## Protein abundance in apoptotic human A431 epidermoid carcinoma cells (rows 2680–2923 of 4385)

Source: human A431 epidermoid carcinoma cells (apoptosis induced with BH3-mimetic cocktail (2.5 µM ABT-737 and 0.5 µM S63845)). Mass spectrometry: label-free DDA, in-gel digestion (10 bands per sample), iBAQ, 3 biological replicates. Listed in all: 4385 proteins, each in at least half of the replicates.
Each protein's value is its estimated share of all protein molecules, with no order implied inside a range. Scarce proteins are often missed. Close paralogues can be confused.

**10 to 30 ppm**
• ACSS2 Acetyl-coenzyme A synthetase, cytoplasmic
• ADPGK ADP-dependent glucokinase
• AGL Glycogen debranching enzyme
• AGPAT5 1-acyl-sn-glycerol-3-phosphate acyltransferase epsilon
• ASPSCR1 Tether containing UBX domain for GLUT4
• CCDC6 Coiled-coil domain-containing protein 6
• CDK2AP1 Cyclin-dependent kinase 2-associated protein 1
• CDK6 Cyclin-dependent kinase 6
• CDV3 Protein CDV3 homolog
• CHTOP Chromatin target of PRMT1 protein
• CMTM6 CKLF-like MARVEL transmembrane domain-containing protein 6
• COMP Cartilage oligomeric matrix protein
• CTCF Transcriptional repressor CTCF
• CYB5A Cytochrome b5
• DNAJC2 DnaJ homolog subfamily C member 2
• ELP1 Elongator complex protein 1
• EPN1 Epsin-1
• FLNC Filamin-C
• FUBP3 Far upstream element-binding protein 3
• GINS1 DNA replication complex GINS protein PSF1
• GSTT2B/GSTT2 Glutathione S-transferase theta-2B
• GTF2H4 General transcription factor IIH subunit 4
• GUSB Beta-glucuronidase
• HIKESHI Protein Hikeshi
• HOOK3 Protein Hook homolog 3
• ISYNA1 Inositol-3-phosphate synthase 1
• KRR1 KRR1 small subunit processome component homolog
• KRT78 Keratin, type II cytoskeletal 78
• LACTB Serine beta-lactamase-like protein LACTB, mitochondrial
• LARS2 Leucine--tRNA ligase, mitochondrial
• LYN Tyrosine-protein kinase Lyn
• METTL26 Methyltransferase-like 26
• MOCS2 Molybdopterin synthase catalytic subunit
• MRPL34 Large ribosomal subunit protein bL34m
• MRPS24 Small ribosomal subunit protein uS3m
• MT-CO1 Cytochrome c oxidase subunit 1
• NPEPL1 Probable aminopeptidase NPEPL1
• PAIP1 Polyadenylate-binding protein-interacting protein 1
• PES1 Pescadillo homolog
• PEX19 Peroxisomal biogenesis factor 19
• POLR1G DNA-directed RNA polymerase I subunit RPA34
• PPIL3 Peptidyl-prolyl cis-trans isomerase-like 3
• PPP2R5C Serine/threonine-protein phosphatase 2A 56 kDa regulatory subunit gamma isoform
• PUM3 Pumilio homolog 3
• RABGGTA Geranylgeranyl transferase type-2 subunit alpha
• RFC3 Replication factor C subunit 3
• RHBDD1 Rhomboid-related protein 4
• SCRIB Protein scribble homolog
• STRN Striatin
• TK1 Thymidine kinase, cytosolic
• TOM1L1 TOM1-like protein 1
• TUBGCP3 Gamma-tubulin complex component 3
• TXNL4A Thioredoxin-like protein 4A
• UBAC2 Ubiquitin-associated domain-containing protein 2
• VAMP7 Vesicle-associated membrane protein 7
• VKORC1L1 Vitamin K epoxide reductase complex subunit 1-like protein 1
• WBP2 WW domain-binding protein 2
• WDR11 WD repeat-containing protein 11
• WDR4 tRNA (guanine-N(7)-)-methyltransferase non-catalytic subunit WDR4
• ZFR Zinc finger RNA-binding protein

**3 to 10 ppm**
• ABHD11 sn-1-specific diacylglycerol lipase ABHD11
• ABHD14B Putative protein-lysine deacylase ABHD14B
• ACACA Acetyl-CoA carboxylase 1
• ACSF3 Malonate--CoA ligase ACSF3, mitochondrial
• ACTR10 Actin-related protein 10
• ACYP2 Acylphosphatase-2
• AGFG1 Arf-GAP domain and FG repeat-containing protein 1
• AKR1C3 Aldo-keto reductase family 1 member C3
• AKT1S1 Proline-rich AKT1 substrate 1
• AKTIP AKT-interacting protein
• ALG1 Chitobiosyldiphosphodolichol beta-mannosyltransferase
• ANO1 Anoctamin-1
• AQR RNA helicase aquarius
• ARHGDIB Rho GDP-dissociation inhibitor 2
• ATP13A1 Endoplasmic reticulum transmembrane helix translocase
• B3GAT3 Galactosylgalactosylxylosylprotein 3-beta-glucuronosyltransferase 3
• BABAM1 BRISC and BRCA1-A complex member 1
• BABAM2 BRISC and BRCA1-A complex member 2
• BAG3 BAG family molecular chaperone regulator 3
• BAIAP2L1 BAR/IMD domain-containing adapter protein 2-like 1
• BCKDHA 2-oxoisovalerate dehydrogenase subunit alpha, mitochondrial
• BCS1L Mitochondrial chaperone BCS1
• BORCS7 BLOC-1-related complex subunit 7
• BPHL Serine hydrolase BPHL
• BUD23 18S rRNA (guanine-N(7))-methyltransferase
• CASP7 Caspase-7
• CBX5 Chromobox protein homolog 5
• CCDC134 Coiled-coil domain-containing protein 134
• CDC123 Translation initiation factor eIF2 assembly protein
• CDK5 Cyclin-dependent kinase 5
• CEPT1 Choline/ethanolaminephosphotransferase 1
• CFAP298 Cilia- and flagella-associated protein 298
• CHCHD6 MICOS complex subunit MIC25
• CHMP4A Charged multivesicular body protein 4a
• COMMD8 COMM domain-containing protein 8
• COMTD1 Catechol O-methyltransferase domain-containing protein 1
• COPG2 Coatomer subunit gamma-2
• COQ3 Ubiquinone biosynthesis O-methyltransferase, mitochondrial
• CPT1A Carnitine O-palmitoyltransferase 1, liver isoform
• CSRP2 Cysteine and glycine-rich protein 2
• CST3 Cystatin-C
• CTNNBIP1 Beta-catenin-interacting protein 1
• CTPS2 CTP synthase 2
• CWC27 Spliceosome-associated protein CWC27 homolog
• DCTN4 Dynactin subunit 4
• DHRS3 Short-chain dehydrogenase/reductase 3
• DNAJB6 DnaJ homolog subfamily B member 6
• DOHH Deoxyhypusine hydroxylase
• DPF2 Zinc finger protein ubi-d4
• DPYSL2 Dihydropyrimidinase-related protein 2
• ECSIT Evolutionarily conserved signaling intermediate in Toll pathway, mitochondrial
• ENAH Protein enabled homolog
• ERGIC2 Endoplasmic reticulum-Golgi intermediate compartment protein 2
• EXOC7 Exocyst complex component 7
• FAM120A Constitutive coactivator of PPAR-gamma-like protein 1
• FAM210A Protein FAM210A
• FBXL18 F-box/LRR-repeat protein 18
• FGFBP1 Fibroblast growth factor-binding protein 1
• FLG2 Filaggrin-2
• FOXK1 Forkhead box protein K1
• FOXRED1 FAD-dependent oxidoreductase domain-containing protein 1
• GALK2 N-acetylgalactosamine kinase
• GATC Glutamyl-tRNA(Gln) amidotransferase subunit C, mitochondrial
• GATD1 Glutamine amidotransferase-like class 1 domain-containing protein 1
• GEMIN4 Gem-associated protein 4
• GGH Gamma-glutamyl hydrolase
• GINS3 DNA replication complex GINS protein PSF3
• GLMN Glomulin
• GMPR2 GMP reductase 2
• GTPBP4 GTP-binding protein 4
• HGH1 Protein HGH1 homolog
• HS1BP3 HCLS1-binding protein 3
• IBA57 Iron-sulfur cluster assembly factor IBA57, mitochondrial
• IFIT2 Interferon-induced protein with tetratricopeptide repeats 2
• IMP3 U3 small nucleolar ribonucleoprotein protein IMP3
• IPO11 Importin-11
• ISCA2 Iron-sulfur cluster assembly 2 homolog, mitochondrial
• ISY1 Pre-mRNA-splicing factor ISY1 homolog
• ITGA5 Integrin alpha-5
• IVL Involucrin
• JPT2 Jupiter microtubule associated homolog 2
• KIAA2013 Uncharacterized protein KIAA2013
• KPRP Keratinocyte proline-rich protein
• KRT15 Keratin, type I cytoskeletal 15
• LARP7 La-related protein 7
• LEO1 RNA polymerase-associated protein LEO1
• LMF2 Lipase maturation factor 2
• LSM1 U6 snRNA-associated Sm-like protein LSm1
• MAN1B1 Endoplasmic reticulum mannosyl-oligosaccharide 1,2-alpha-mannosidase
• MPC2 Mitochondrial pyruvate carrier 2
• MRPL16 Large ribosomal subunit protein uL16m
• MRPL3 Large ribosomal subunit protein uL3m
• MRPL42 Large ribosomal subunit protein mL42
• MRPL52 Large ribosomal subunit protein mL52
• MRPL54 Large ribosomal subunit protein mL54
• MRPS30 Large ribosomal subunit protein mL65
• MYH13 Myosin-13
• NAA20 N-alpha-acetyltransferase 20
• NCAPD2 Condensin complex subunit 1
• NCAPG Condensin complex subunit 3
• NCBP2AS2 Protein NCBP2AS2
• NDRG2 Protein NDRG2
• NOC4L Nucleolar complex protein 4 homolog
• NRM Nurim
• NUBP2 Cytosolic Fe-S cluster assembly factor NUBP2
• NUP160 Nuclear pore complex protein Nup160
• ODR4 Protein odr-4 homolog
• OSBPL9 Oxysterol-binding protein-related protein 9
• OSCP1 Protein OSCP1
• PARP9 Protein mono-ADP-ribosyltransferase PARP9
• PDE6D Retinal rod rhodopsin-sensitive cGMP 3',5'-cyclic phosphodiesterase subunit delta
• PLCG2 1-phosphatidylinositol 4,5-bisphosphate phosphodiesterase gamma-2
• PLD3 5'-3' exonuclease PLD3
• PLXNB2 Plexin-B2
• POLD1 DNA polymerase delta catalytic subunit
• POLD2 DNA polymerase delta subunit 2
• POLR1E DNA-directed RNA polymerase I subunit RPA49
• PPFIBP1 Liprin-beta-1
• PPIC Peptidyl-prolyl cis-trans isomerase C
• PROM2 Prominin-2
• PRPF40A Pre-mRNA-processing factor 40 homolog A
• PSME3IP1 PSME3-interacting protein
• PTK2B Protein-tyrosine kinase 2-beta
• PTRH2 Peptidyl-tRNA hydrolase 2, mitochondrial
• RAB3D/RAB3A Ras-related protein Rab-3D
• RAB4A Ras-related protein Rab-4A
• RAB8B Ras-related protein Rab-8B
• RAD23A UV excision repair protein RAD23 homolog A
• RANBP2 E3 SUMO-protein ligase RanBP2
• RAP1GDS1 Rap1 GTPase-GDP dissociation stimulator 1
• RBM25 RNA-binding protein 25
• RDH14 Retinol dehydrogenase 14
• REEP3 Receptor expression-enhancing protein 3
• RNF181 E3 ubiquitin-protein ligase RNF181
• RNMT mRNA cap guanine-N(7) methyltransferase
• RPL7L1 Ribosomal protein uL30-like
• RPP40 Ribonuclease P protein subunit p40
• RRAGC/RRAGD Ras-related GTP-binding protein C
• SCO1 Protein SCO1 homolog, mitochondrial
• SEC22A Vesicle-trafficking protein SEC22a
• SEC24A Protein transport protein Sec24A
• SEC24D Protein transport protein Sec24D
• SELENOK Selenoprotein K
• SERPINB9 Serpin B9
• SFXN4 Sideroflexin-4
• SLC25A17 Peroxisomal membrane protein PMP34
• SLC25A4 ADP/ATP translocase 1
• SLMAP Sarcolemmal membrane-associated protein
• SMARCA4 SWI/SNF-related matrix-associated actin-dependent regulator of chromatin subfamily A member 4
• SNRPC U1 small nuclear ribonucleoprotein C
• SOAT1 Sterol O-acyltransferase 1
• STAMBP STAM-binding protein
• STK38 Serine/threonine-protein kinase 38
• STX3 Syntaxin-3
• SUPT5H Transcription elongation factor SPT5
• SYMPK Symplekin
• TAB1 TGF-beta-activated kinase 1 and MAP3K7-binding protein 1
• TBC1D2 TBC1 domain family member 2A
• TBC1D23 TBC1 domain family member 23
• TCAF1 TRPM8 channel-associated factor 1
• TFCP2 Alpha-globin transcription factor CP2
• TIA1 Cytotoxic granule associated RNA binding protein TIA1
• TJAP1 Tight junction-associated protein 1
• TM9SF1 Transmembrane 9 superfamily member 1
• TMEM11 Transmembrane protein 11, mitochondrial
• TRADD Tumor necrosis factor receptor type 1-associated DEATH domain protein
• TRIM16/TRIM16L Tripartite motif-containing protein 16
• TRMT5 tRNA (guanine(37)-N(1))-methyltransferase
• TTC4 Tetratricopeptide repeat protein 4
• TUBGCP2 Gamma-tubulin complex component 2
• UBE2S Ubiquitin-conjugating enzyme E2 S
• UQCC1 Ubiquinol-cytochrome c reductase complex assembly factor 1
• USP15 Ubiquitin carboxyl-terminal hydrolase 15
• UTP25 U3 small nucleolar RNA-associated protein 25 homolog
• VPS33A Vacuolar protein sorting-associated protein 33A
• WASHC4 WASH complex subunit 4
• XPNPEP3 Xaa-Pro aminopeptidase 3
• YIF1A Protein YIF1A
• YIPF3 Protein YIPF3
• YME1L1 ATP-dependent zinc metalloprotease YME1L1
• YPEL5 Protein yippee-like 5
• YRDC Threonylcarbamoyl-AMP synthase
• ZC3HAV1 Zinc finger CCCH-type antiviral protein 1
• ZPR1 Zinc finger protein ZPR1